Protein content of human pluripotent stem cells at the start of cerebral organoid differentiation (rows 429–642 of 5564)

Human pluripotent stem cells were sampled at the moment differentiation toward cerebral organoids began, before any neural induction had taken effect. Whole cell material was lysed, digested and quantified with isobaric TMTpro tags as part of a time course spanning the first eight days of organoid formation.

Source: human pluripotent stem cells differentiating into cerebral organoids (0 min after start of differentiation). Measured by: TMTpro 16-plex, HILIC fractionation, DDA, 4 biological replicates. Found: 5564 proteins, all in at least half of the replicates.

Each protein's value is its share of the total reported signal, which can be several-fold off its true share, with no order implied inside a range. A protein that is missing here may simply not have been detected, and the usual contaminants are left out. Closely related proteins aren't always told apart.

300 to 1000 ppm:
ABCF1
ACAA2
ACIN1
AFDN
AHSA1
AKR1A1
ALDH18A1
ALDH2
ALDH9A1
AP2B1
API5
APOE
ARCN1
ARGLU1
ARL3
ARL8B
ARPC2
ASNS
ATP5PD
ATP6V1E1
ATXN2L
BAZ1B
BSG
C1QBP
CACYBP
CALD1
CAPN1
CAPZA2
CAPZB
CARS1
CBX5
CCDC6
CHORDC1
CLU
CPD
CRABP1
CRMP1
CTPS2
CTSD
CTTN
DCTN1
DDX18
DDX19A
DDX23
DDX39B
DDX42
DDX6
DEK
DIAPH1
DKC1
DLD
DNAJB1
DPYSL2
DRG1
EIF2S2
ELAVL1
ELP1
ENAH
ENO2
EPB41L2
ESYT1
FDFT1
FEN1
FERMT2
FKBP3
FKBP8
FUS
G3BP1
GLDC
GLRX3
GLUD1/GLUD2
GMPS
GNAI2
GPC4
GPD2
GTPBP4
H2AZ2/H2AZ1
HADHA
HEXB
HMGCS1
HNRNPA3
HNRNPDL
HNRNPH1
HNRNPH3
HNRNPL
HNRNPUL1
HNRNPUL2
IDE
IGF2BP2
ITGA6
ITGB1
KARS1
KDM1A
KDM3B
KHDRBS1
KIF1A
KIF2C
LAMP1
LARP1
LIG3
LMNA
LRP1
LRRC47
MAT2A
MDH1
MFGE8
MTA2
MTREX
MYBBP1A
NAMPT
NHERF1
NIPSNAP1
NOC2L
NOMO1
NOP2
NOP56
NOP58
NSUN2
NUDC
NUDCD1
NUP155
NUP205
NUP214
OAT
OLA1
OPA1
OTUB1
PABPC4
PBRM1
PCK2
PCYOX1
PDS5A
PDS5B
PEBP1
PFKM
PGAM1
PHB2
PHF6
PITPNB
PLIN3
PNPT1
POLR2B
POR
PPM1G
PPP1CA
PRDX2
PREP
PRKCSH
PRMT1
PRPF6
PSMA3
PSMA6
PSMA7
PSMC4
PSMD4
PSMD6
PSPC1
PTBP1
PUM3
RAB11B
RAB7A
RALY
RBM12
RBM14
RBM25
RECQL
RFC4
RNF20
RPL11
RPL12
RPL21
RPL28
RPL8
RPS14
RPS15A
RPS16
RPS23
RSL1D1
SAE1
SALL4
SART3
SH3PXD2B
SKP1
SMARCA1
SMCHD1
SRP54
SRRT
SRSF10
SRSF3
SRSF5
SSB
ST13
SUCLA2
SUGT1
TCERG1
THRAP3
TJP1
TNPO1
TPM2
TRIM33
TRIM71
TSR1
TUBA1C
TXLNG
U2AF2
USP10
UTP20
VIM
XPO5
YLPM1
YWHAE
YWHAQ
YWHAZ
ZC3H15